**Sgsm2 (Small G protein signaling modulator 2) in Mus musculus**

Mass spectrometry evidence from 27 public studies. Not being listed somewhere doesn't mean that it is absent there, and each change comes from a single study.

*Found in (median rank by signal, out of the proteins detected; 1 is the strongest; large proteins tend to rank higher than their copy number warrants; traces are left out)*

striatum	no. 3500 of 7800 (3 studies, 2700 to 5000)
pancreatic islets	no. 3700 of 8400 (3 studies, 3400 to 4700)
brain	no. 3700 of 8100 (4 studies, 2400 to 4600)
dentate gyrus	no. 2900 of 4700 (1 study)
primary neurons	no. 4000 of 9200 (1 study)
hippocampus	no. 3600 of 6200 (6 studies, 2500 to 4400)
hypothalamus	no. 4000 of 6600 (2 studies)
cortical neurons	no. 4600 of 8600 (1 study)
colon	no. 5000 of 8800 (1 study)
MIN6 cells	no. 5100 of 8300 (1 study)
thalamus	no. 5500 of 8800 (1 study)
cerebral cortex	no. 6000 of 8600 (1 study)

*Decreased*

medium from Atg7 knockout adipocytes vs medium from wild type adipocytes, both on high-fat diet, in medium conditioned for 24 h by gonadal white adipose tissue adipocytes from high-fat-diet-fed mice: 3.2× (n=4)
8F mini-oocytes (day 21) vs in vivo fully grown oocytes, in oocyte-like cells (mini-oocytes) induced in culture from mouse embryonic stem cells vs fully grown oocytes collected from ovaries of mice: 1.6× (n=3)

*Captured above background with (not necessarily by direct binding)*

Homer1 intrabody-TurboID vs control TurboID, in biotinylated proteins captured from hippocampal CA1 pyramidal neurons of mice: quantified only in Homer1-TurboID (n=4)